**4,4'-diapophytoene desaturase (4,4'-diaponeurosporene-forming) (crtN), Staphylococcus aureus**

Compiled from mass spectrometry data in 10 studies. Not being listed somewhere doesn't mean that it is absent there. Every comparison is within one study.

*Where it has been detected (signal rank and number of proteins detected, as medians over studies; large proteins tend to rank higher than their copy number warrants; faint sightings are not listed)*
• cultured cells  no. 780 of 1600 (8 studies, middle half 580 to 1000)

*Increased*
• Staphylococcus aureus NCTC 8325 cells grown in B medium | sorafenib-resistant isolate (2nd) vs wild type | 1.6x (n=4)
• S. aureus Newman cultured in TSB | crizotinib (0.5x MIC, 1 h) vs untreated | 1.7x (n=3)
• cells of Staphylococcus aureus USA300 LAC grown in TSB | 6 h vs 3 h of growth | 2.1x (n=4)
• cells of Staphylococcus aureus USA300 LAC grown in TSB | 16 h vs 3 h of growth | 3.9x (n=4)

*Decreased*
• Staphylococcus aureus Newman cells recovered from titanium discs after 24 h | nanopillar surface NW-850-5 vs smooth titanium control surface | 3.3x (n=3)
• Staphylococcus aureus USA300 JE2 strains grown in Mueller-Hinton broth | monensin-resistant mutant 2 vs susceptible parent strain | 7x (n=2)
• Staphylococcus aureus USA300 JE2 strains grown in Mueller-Hinton broth | monensin-resistant mutant 3 vs susceptible parent strain | 1.7x (n=2)
• Staphylococcus aureus USA300 JE2 strains grown in Mueller-Hinton broth | monensin-resistant mutant 4 vs susceptible parent strain | 8.9x (n=2)
• Staphylococcus aureus USA300 LAC wild-type cells grown in TSB | 500 µM 2,2-dipyridyl (6 h) vs untreated | 2.9x (n=3)
• Staphylococcus aureus USA300 Lac (JE2) cells | 6 µM L15 (5 h) vs DMSO | 4x (n=4)

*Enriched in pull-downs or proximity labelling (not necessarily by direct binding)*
• Staphylococcus aureus USA300 Lac (JE2) cells, UV-irradiated, biotin-clicked and streptavidin-enriched | 6 µM L15 probe vs DMSO | 2.6x (n=4)